== Caenorhabditis elegans let-60 (Ras protein let-60) ==

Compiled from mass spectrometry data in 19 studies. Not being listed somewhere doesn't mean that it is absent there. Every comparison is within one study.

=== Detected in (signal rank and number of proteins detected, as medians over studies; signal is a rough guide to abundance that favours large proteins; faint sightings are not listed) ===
whole body — #1300 of 5200 (6 studies, 940 to 1800)
L4 larva — #1400 of 6000 (1 study)
young adult — #1600 of 5200 (2 studies, 1300 to 1800)
whole organism — #1500 of 4500 (5 studies, 730 to 2900)
dauer larva — #1400 of 3100 (1 study)
intestine — #1200 of 2100 (1 study)
whole animal — #1900 of 5000 (3 studies, 1500 to 2100)
larva — #1800 of 3300 (1 study)
gonad — #1700 of 2500 (1 study)

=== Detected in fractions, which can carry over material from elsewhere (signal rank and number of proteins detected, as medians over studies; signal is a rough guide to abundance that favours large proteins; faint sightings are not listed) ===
L4 larva, mitochondria — #1200 of 5900 (1 study)

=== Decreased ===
day 15 vs day 1 of adulthood, wild type — whole adult C. elegans worms — 1.5× (n=4)

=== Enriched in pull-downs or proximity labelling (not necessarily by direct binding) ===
UNC-45-miniTurbo proximity labelling vs UNC-45-FLAG negative control — streptavidin pull-downs from young adult Caenorhabditis elegans with transgenes expressed in body wall muscle — quantified only in UNC-45 miniTurbo (n=5)

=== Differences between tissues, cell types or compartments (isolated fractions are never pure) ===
gonad vs intestine, single-worm tissue — Caenorhabditis elegans — 2.3× lower (n=6)